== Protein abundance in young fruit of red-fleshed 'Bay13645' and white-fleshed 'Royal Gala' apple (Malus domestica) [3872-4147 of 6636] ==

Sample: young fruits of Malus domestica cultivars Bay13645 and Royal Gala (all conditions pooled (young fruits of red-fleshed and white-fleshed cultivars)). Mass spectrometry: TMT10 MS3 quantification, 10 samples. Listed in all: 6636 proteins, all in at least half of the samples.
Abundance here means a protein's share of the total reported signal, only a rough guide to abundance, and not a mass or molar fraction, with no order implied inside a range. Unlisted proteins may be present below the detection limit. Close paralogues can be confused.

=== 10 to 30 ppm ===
Gene name	Accession	Protein name
DVH24_000048	A0A498IYC7	Uncharacterized protein
DVH24_000098	A0A498IYH5	Signal peptidase complex catalytic subunit SEC11
DVH24_000155	A0A498IZS3	RanBD1 domain-containing protein
DVH24_000374	A0A498J245	Uncharacterized protein
DVH24_000407	A0A498IZU8	Mitochondrial import inner membrane translocase subunit TIM23
DVH24_000697	A0A498K484	GCK domain-containing protein
DVH24_000758	A0A498K2L0	Rab-GAP TBC domain-containing protein
DVH24_000975	A0A498JZG9	S-adenosylmethionine transporter
DVH24_001440	A0A498K185	Serine/threonine protein phosphatase 2A regulatory subunit
DVH24_001497	A0A498K6F0	Ethylene-insensitive protein 2
DVH24_001560	A0A498K1K5	Transcription factor CBF/NF-Y/archaeal histone domain-containing protein
DVH24_001622	A0A498I4L3	Uncharacterized protein
DVH24_001686	A0A498I2X5	Hcy-binding domain-containing protein
DVH24_001966	A0A498I3U3	PDZ domain-containing protein
DVH24_002211	A0A498IC36	glycerol-1-phosphatase
DVH24_002334	A0A498I5N2	FGGY carbohydrate kinase domain-containing protein
DVH24_002506	A0A498IPF9	PB1 domain-containing protein
DVH24_002554	A0A498IQ40	DUF1731 domain-containing protein
DVH24_002621	A0A498KAJ6	fumarate hydratase
DVH24_002751	A0A498KAX4	Serine/threonine-protein phosphatase
DVH24_002840	A0A498KBB7	Pre-mRNA-splicing factor 18
DVH24_002983	A0A498KAP0	Ribosomal protein L13
DVH24_003045	A0A498K6J7	Hexosyltransferase
DVH24_003510	A0A498IM10	FAD-binding domain-containing protein
DVH24_003579	A0A498INL9	Trafficking protein particle complex subunit 11 domain-containing protein
DVH24_003589	A0A498INN2	Beta-glucosidase
DVH24_003829	A0A498K757	Mitochondrial fission 1 protein
DVH24_004584	A0A498IBT2	DUF4005 domain-containing protein
DVH24_004680	A0A498IBD5	histidine--tRNA ligase
DVH24_004701	A0A498IFN9	Rhodanese domain-containing protein
DVH24_004752	A0A498IAQ7	VPS37 C-terminal domain-containing protein
DVH24_005011	A0A498IGH9	magnesium chelatase
DVH24_005283	A0A498KGR1	Glycerol-3-phosphate dehydrogenase
DVH24_005813	A0A498IK80	Late embryogenesis abundant protein LEA-2 subgroup domain-containing protein
DVH24_005817	A0A498IN02	Rieske domain-containing protein
DVH24_005994	A0A498IQK8	Tetraspanin-3-like
DVH24_006027	A0A498INK0	BTB domain-containing protein
DVH24_006117	A0A498J0B5	Phospholipase A1
DVH24_006253	A0A498KCB4	Calcium-dependent protein kinase
DVH24_006300	A0A498KHT6	ubiquitinyl hydrolase 1
DVH24_006380	A0A498KI83	UEV domain-containing protein
DVH24_006561	A0A498KFY3	Cytochrome P450
DVH24_006575	A0A498KCQ2	MADS-box domain-containing protein
DVH24_006743	A0A498KDP2	EF-hand domain-containing protein
DVH24_007050	A0A498HHK6	threonine--tRNA ligase
DVH24_007247	A0A498HLD9	CobW C-terminal domain-containing protein
DVH24_007609	A0A498HN59	Cleavage and polyadenylation specificity factor subunit 3-II
DVH24_007617	A0A498HMG6	alpha,alpha-trehalose-phosphate synthase (UDP-forming)
DVH24_008091	A0A498JQR0	RRM domain-containing protein
DVH24_008536	A0A498JLW1	adenylate kinase
DVH24_008747	A0A498JQT7	Aldehyde dehydrogenase domain-containing protein
DVH24_009378	A0A498ITW1	THO complex subunit 7A
DVH24_009592	A0A498JMI1	NAD-dependent epimerase/dehydratase domain-containing protein
DVH24_009839	A0A498KJA7	D-isomer specific 2-hydroxyacid dehydrogenase NAD-binding domain-containing protein
DVH24_009848	A0A498KK21	CAAX prenyl protease
DVH24_010283	A0A498JQA2	VOC domain-containing protein
DVH24_010435	A0A498JRP1	C2H2-type domain-containing protein
DVH24_010685	A0A498JSE7	tryptophan synthase
DVH24_010841	A0A498JTZ4	At4g15545-like C-terminal domain-containing protein
DVH24_010876	A0A498JZE5	Bulb-type lectin domain-containing protein
DVH24_010896	A0A498JZG5	2,4-dienoyl-CoA reductase [(3E)-enoyl-CoA-producing]
DVH24_010897	A0A498JYL7	AAA+ ATPase domain-containing protein
DVH24_010898	A0A498JX97	C2 DOCK-type domain-containing protein
DVH24_011076	A0A498JZZ3	Protein ROOT HAIR DEFECTIVE 3 homolog
DVH24_011272	A0A498JVH1	K Homology domain-containing protein
DVH24_011395	A0A498JUC1	RING-CH-type domain-containing protein
DVH24_011432	A0A498JVX6	Uncharacterized protein
DVH24_011447	A0A498K058	Peptidase A1 domain-containing protein
DVH24_011471	A0A498JVN6	OPA3-like protein
DVH24_011754	A0A498JU60	Protein kinase domain-containing protein
DVH24_011915	A0A498JHI8	Importin N-terminal domain-containing protein
DVH24_012017	A0A498HTW8	J domain-containing protein
DVH24_012056	A0A498HR05	Trafficking protein particle complex subunit 11 domain-containing protein
DVH24_012102	A0A498HLN1	peroxidase
DVH24_012119	A0A498HS27	Sugar phosphate transporter domain-containing protein
DVH24_012364	A0A498HPL2	SWIM-type domain-containing protein
DVH24_012862	A0A498HNQ6	Sugar transporter
DVH24_012897	A0A498HWC4	Maf-like protein
DVH24_013059	A0A498HV43	Ubiquitin-like domain-containing protein
DVH24_013282	A0A498HGE8	Long-chain-fatty-acid--CoA ligase
DVH24_013297	A0A498HN26	Lipoxygenase
DVH24_013431	A0A498HMC0	Uncharacterized protein
DVH24_013667	A0A498JI54	Uncharacterized protein
DVH24_013772	A0A498JDF9	AUGMIN subunit 7
DVH24_013870	A0A498JGX5	ATP synthase F1 complex delta/epsilon subunit N-terminal domain-containing protein
DVH24_014000	A0A498JHA2	ELMO domain-containing protein
DVH24_014090	A0A498JHJ6	ATP-dependent DNA helicase 2 subunit KU80
DVH24_014111	A0A498JFB5	SEC7 domain-containing protein
DVH24_014131	A0A498JFD3	Glyoxylate/hydroxypyruvate reductase HPR3-like
DVH24_014193	A0A498JFP0	Water stress and hypersensitive response domain-containing protein
DVH24_014223	A0A498JFS0	Mechanosensitive ion channel MscS domain-containing protein
DVH24_014295	A0A498JD19	Uncharacterized protein
DVH24_014764	A0A498K671	Acyl-coenzyme A oxidase 4, peroxisomal
DVH24_014937	A0A498K2N4	mannan endo-1,4-beta-mannosidase
DVH24_014944	A0A498K6T0	Protein kinase domain-containing protein
DVH24_015021	A0A498K8G0	Flap endonuclease 1
DVH24_015140	A0A498K2H5	CTLH domain-containing protein
DVH24_015210	A0A498K2N6	Mitochondrial Rho GTPase
DVH24_015288	A0A498K193	Uncharacterized protein
DVH24_015297	A0A498K3J5	Protein MON2 homolog
DVH24_015503	A0A498HNY9	ADP-ribosylation factor 1
DVH24_015542	A0A498HJN2	Phosphoacetylglucosamine mutase
DVH24_015638	A0A498HHR3	Peptidase M20 dimerisation domain-containing protein
DVH24_015835	A0A498JDK3	MATH domain-containing protein
DVH24_015838	A0A498JKB3	MATH domain-containing protein
DVH24_016154	A0A498JH03	Tubulin-specific chaperone D C-terminal domain-containing protein
DVH24_016583	A0A498HX56	DUF7705 domain-containing protein
DVH24_016690	A0A498HQP7	NADPH--cytochrome P450 reductase
DVH24_017118	A0A498IV04	MSP domain-containing protein
DVH24_017166	A0A498IXC7	Tyrosinase copper-binding domain-containing protein
DVH24_017339	A0A498ISI1	Peroxin-7
DVH24_017625	A0A498KJK7	NADP-dependent glyceraldehyde-3-phosphate dehydrogenase
DVH24_017803	A0A498KEL4	Signal peptidase complex catalytic subunit SEC11
DVH24_017828	A0A498KEH1	PPPDE domain-containing protein
DVH24_017934	A0A498KJU9	Aldehyde dehydrogenase domain-containing protein
DVH24_018022	A0A498KCB1	Senescence domain-containing protein
DVH24_018071	A0A498KCY7	Caffeoyl-CoA O-methyltransferase
DVH24_018089	A0A498KF96	serine O-acetyltransferase
DVH24_018257	A0A498KKC2	Pectinesterase inhibitor domain-containing protein
DVH24_018665	A0A498HKQ9	Uncharacterized protein
DVH24_018672	A0A498HPH5	Beta-amylase
DVH24_019042	A0A498I1N3	FAM50A/XAP5 C-terminal domain-containing protein
DVH24_019092	A0A498I1T2	Uncharacterized protein
DVH24_019161	A0A498I591	Protein YIP
DVH24_019174	A0A498HY13	Uncharacterized protein
DVH24_019176	A0A498HXD7	Probable cytosolic iron-sulfur protein assembly protein CIAO1 homolog
DVH24_019178	A0A498HZM7	Iron-sulfur cluster biosynthesis family protein
DVH24_019211	A0A498I5E2	Fe2OG dioxygenase domain-containing protein
DVH24_019745	A0A498I4J7	BZIP domain class transcription factor
DVH24_019944	A0A498I0B7	Pectate lyase superfamily protein domain-containing protein
DVH24_020459	A0A498J8G7	Cytokinin riboside 5-monophosphate phosphoribohydrolase
DVH24_020481	A0A498J715	Aminopeptidase
DVH24_020734	A0A498JEB4	Protein TIC 22, chloroplastic
DVH24_020751	A0A498J7T0	Alpha/beta hydrolase fold-3 domain-containing protein
DVH24_020842	A0A498J7Q3	Transcriptional regulatory protein
DVH24_021582	A0A498JWM5	Semialdehyde dehydrogenase NAD-binding domain-containing protein
DVH24_022174	A0A498J010	ATP-dependent Clp protease proteolytic subunit
DVH24_022291	A0A498KKZ4	Laccase
DVH24_022820	A0A498KMF5	Uncharacterized protein
DVH24_023158	A0A498KRA4	Angiotensin-converting enzyme 2
DVH24_023257	A0A498KW02	Carboxypeptidase
DVH24_023318	A0A498KNM9	Myb-like domain-containing protein
DVH24_023461	A0A498I5G6	3,4-dihydroxy-2-butanone kinase
DVH24_023821	A0A498I6H3	DUF4005 domain-containing protein
DVH24_023910	A0A498JGF4	RING-type E3 ubiquitin transferase
DVH24_024010	A0A498JGQ0	MIF4G domain-containing protein
DVH24_024372	A0A498JG84	Methyltransferase
DVH24_024731	A0A498JJH5	Pre-mRNA cleavage factor Im 25 kDa subunit
DVH24_024845	A0A498JPG1	chitinase
DVH24_024961	A0A498JKA0	AAA+ ATPase domain-containing protein
DVH24_024962	A0A498JHU9	Cytochrome b5 heme-binding domain-containing protein
DVH24_025044	A0A498JII2	CTLH domain-containing protein
DVH24_025177	A0A498HJM2	aspartate kinase
DVH24_025192	A0A498HRB0	CRAL-TRIO domain-containing protein
DVH24_025197	A0A498HJP4	RING-type domain-containing protein
DVH24_025256	A0A498HQ94	Large ribosomal subunit protein uL3m
DVH24_025387	A0A498HK83	Aldehyde dehydrogenase domain-containing protein
DVH24_025415	A0A498HNP2	Uncharacterized protein
DVH24_025535	A0A498HP08	Cullin family profile domain-containing protein
DVH24_025720	A0A498KJK2	Uncharacterized protein
DVH24_025738	A0A498KLT3	serine O-acetyltransferase
DVH24_025869	A0A498KN54	MADF domain-containing protein
DVH24_025950	A0A498KK47	PCI domain-containing protein
DVH24_026075	A0A498KFJ9	Alpha/beta hydrolase fold-3 domain-containing protein
DVH24_026233	A0A498KI26	FRIGIDA-like protein
DVH24_026280	A0A498KL34	PI-PLC X domain-containing protein
DVH24_026294	A0A498KHH8	RRM domain-containing protein
DVH24_026560	A0A498KLW9	Serine carboxypeptidase S28 family protein
DVH24_026677	A0A498K4C0	UspA domain-containing protein
DVH24_026692	A0A498K9R6	Uncharacterized protein
DVH24_026964	A0A498IPL3	Protein VTE6, chloroplastic
DVH24_027360	A0A498ISN2	CTP synthase
DVH24_027653	A0A498H815	H(+)-exporting diphosphatase
DVH24_028163	A0A498H9B7	Endoplasmic reticulum transmembrane protein
DVH24_028427	A0A498HBX0	WPP domain-containing protein
DVH24_028437	A0A498HBY1	O-fucosyltransferase family protein
DVH24_028512	A0A498IZ51	Uncharacterized protein
DVH24_028517	A0A498IXH5	DOMON domain-containing protein
DVH24_028582	A0A498IZC8	SAM domain-containing protein
DVH24_028629	A0A498IUW3	Pantoate--beta-alanine ligase
DVH24_028685	A0A498IXU9	Glutaredoxin domain-containing protein
DVH24_028772	A0A498IZY2	NECAP PHear domain-containing protein
DVH24_028789	A0A498IVB6	Tim44-like domain-containing protein
DVH24_028951	A0A498HTZ0	Ubiquitin-like domain-containing protein
DVH24_029077	A0A498HSD8	PB1 domain-containing protein
DVH24_029334	A0A498I0G2	dolichyl-diphosphooligosaccharide--protein glycotransferase
DVH24_029438	A0A498HYP9	PCI domain-containing protein
DVH24_029439	A0A498HT29	Uncharacterized protein
DVH24_029865	A0A498HYB7	Pyridine nucleotide-disulfide oxidoreductase domain-containing protein 2
DVH24_030022	A0A498I1J8	Phosphoglycerate mutase-like protein 4
DVH24_030023	A0A498HZ88	Protein kinase domain-containing protein
DVH24_030138	A0A498I0L9	Casein kinase II subunit alpha
DVH24_030304	A0A498K958	PSI subunit V
DVH24_030443	A0A498K2I0	WHY domain class transcription factor
DVH24_030626	A0A498JY38	Eukaryotic translation initiation factor 5B
DVH24_030700	A0A498HGA9	Uncharacterized protein
DVH24_031158	A0A498HH62	Uncharacterized protein
DVH24_031185	A0A498HG56	Mitochondrial glycoprotein family protein
DVH24_031294	A0A498HIK9	Coatomer subunit zeta
DVH24_031429	A0A498HCA3	Translation machinery associated TMA7
DVH24_031445	A0A498HGV7	Late embryogenesis abundant protein LEA-2 subgroup domain-containing protein
DVH24_031634	A0A498J3T4	C2 NT-type domain-containing protein
DVH24_031676	A0A498J0S6	Glycerol-3-phosphate dehydrogenase
DVH24_031765	A0A498J1F3	UspA domain-containing protein
DVH24_031810	A0A498J6N5	RNase H type-1 domain-containing protein
DVH24_031936	A0A498J1J6	Uncharacterized protein
DVH24_032374	A0A498J5S6	UBX domain-containing protein
DVH24_032642	A0A498J6B5	glutathione transferase
DVH24_032806	A0A498IRJ8	ADF-H domain-containing protein
DVH24_033175	A0A498J925	Tyrosine--tRNA ligase
DVH24_033463	A0A498JCP0	E3 ubiquitin protein ligase
DVH24_033651	A0A498HTA0	Cytochrome b-c1 complex subunit 8
DVH24_033682	A0A498HPB7	Uncharacterized protein
DVH24_033986	A0A498KMJ6	Ketoreductase domain-containing protein
DVH24_034150	A0A498ICR7	SAP domain-containing protein
DVH24_034685	A0A498IZJ8	Protein EXORDIUM-like 5
DVH24_034700	A0A498IX72	Major facilitator superfamily (MFS) profile domain-containing protein
DVH24_034704	A0A498J0C0	non-specific serine/threonine protein kinase
DVH24_034709	A0A498IWM9	Damage-control phosphatase ARMT1-like metal-binding domain-containing protein
DVH24_034939	A0A498ICV0	SOUL heme-binding protein
DVH24_035033	A0A498IHV7	FAD-binding FR-type domain-containing protein
DVH24_035072	A0A498IJJ2	CS domain-containing protein
DVH24_035101	A0A498IEN5	mRNA cap-binding protein
DVH24_035138	A0A498II66	2Fe-2S ferredoxin-type domain-containing protein
DVH24_035174	A0A498J4I7	Single-stranded DNA binding protein Ssb-like OB fold domain-containing protein
DVH24_035306	A0A498J9M2	Uncharacterized protein
DVH24_035825	A0A498JQG2	ATP-dependent Clp protease proteolytic subunit
DVH24_035840	A0A498JUG3	Uncharacterized protein
DVH24_036201	A0A498IF47	Glutaredoxin domain-containing protein
DVH24_036262	A0A498IKE4	Protein kinase domain-containing protein
DVH24_036497	A0A498IFL9	ARID domain-containing protein
DVH24_036865	A0A498IK78	CYRIA/CYRIB Rac1 binding domain-containing protein
DVH24_036999	A0A498HI79	Ribosomal protein S9
DVH24_037023	A0A498HDW5	U-box domain-containing protein
DVH24_037122	A0A498HCZ7	NAP1-related protein 2
DVH24_037159	A0A498HIQ3	AAA+ ATPase domain-containing protein
DVH24_037225	A0A498HJX0	Bacterial surface antigen (D15) domain-containing protein
DVH24_037427	A0A498HL33	Uncharacterized protein
DVH24_037541	A0A498IXJ4	HMA domain-containing protein
DVH24_037579	A0A498J0Q8	DUF1995 domain-containing protein
DVH24_037608	A0A498J299	Bulb-type lectin domain-containing protein
DVH24_037787	A0A498JWG1	Hypoxanthine phosphoribosyltransferase
DVH24_037996	A0A498KDX1	PUM-HD domain-containing protein
DVH24_038250	A0A498K9C5	Multifunctional fusion protein
DVH24_038267	A0A498KEV6	galactinol--sucrose galactosyltransferase
DVH24_038382	A0A498K9I8	Uncharacterized protein
DVH24_038823	A0A498K8E1	Protein transport protein Sec61 subunit beta
DVH24_039225	A0A498KC03	Uncharacterized protein
DVH24_039510	A0A498I2Y8	Uncharacterized protein
DVH24_039563	A0A498I5W1	Glycosyltransferase
DVH24_039576	A0A498I697	ribonuclease III
DVH24_039791	A0A498I3Q7	Exocyst subunit Exo70 family protein
DVH24_039836	A0A498I716	glutamate-1-semialdehyde 2,1-aminomutase
DVH24_039905	A0A498I6X3	Myb-like domain-containing protein
DVH24_040027	A0A498I3D2	ABC transporter domain-containing protein
DVH24_040051	A0A498I4D4	DEK-C domain-containing protein
DVH24_040202	A0A498IAR1	Carboxypeptidase
DVH24_040419	A0A498IAL9	Fiber protein Fb34
DVH24_040467	A0A498I7U4	Ubiquitin receptor RAD23
DVH24_040592	A0A498IBS8	Cytochrome b5 heme-binding domain-containing protein
DVH24_040711	A0A498IBX7	Methyltransferase
DVH24_041023	A0A498I8W4	Uncharacterized protein
DVH24_041166	A0A498IAQ8	GRAM domain-containing protein
DVH24_041524	A0A498IEJ3	glucose-1-phosphate adenylyltransferase
DVH24_041754	A0A498INQ1	Sugar phosphate transporter domain-containing protein
DVH24_041807	A0A498IPE7	4-hydroxy-4-methyl-2-oxoglutarate aldolase
DVH24_041819	A0A498IUG8	WPP domain-containing protein
DVH24_042424	A0A498J3C4	Alpha/beta hydrolase fold-3 domain-containing protein
DVH24_042642	A0A498I1M0	DEP domain-containing protein
HrBP1	Q5QJB3	Harpin binding protein 1
KS	U5YN00	Ent-kaurene synthase
LOX7d	S4UL91	Lipoxygenase
nad1	J9JER7	NADH-ubiquinone oxidoreductase chain 1
PGT3-2	A0A7G3WXA6	Glycosyltransferase
rpl14	A0A223A9V5	Ribosomal protein L14
rps14	A0A223A9T5	Small ribosomal subunit protein uS14c